## eIF3-S5 (Eukaryotic translation initiation factor 3 subunit F) in Aedes aegypti [Q1HR47]

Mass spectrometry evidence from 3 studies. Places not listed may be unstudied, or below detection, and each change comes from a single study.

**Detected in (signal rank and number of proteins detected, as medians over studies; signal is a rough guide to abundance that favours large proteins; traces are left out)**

midgut	no. 630 of 2900 (1 study)
Aag-2 cells	no. 660 of 1400 (1 study)
Aag-2 cells (Aedes aegypti with Chikungunya virus)	no. 670 of 1300 (1 study)
embryo (Aedes aegypti with Wolbachia pipientis)	no. 700 of 1000 (1 study)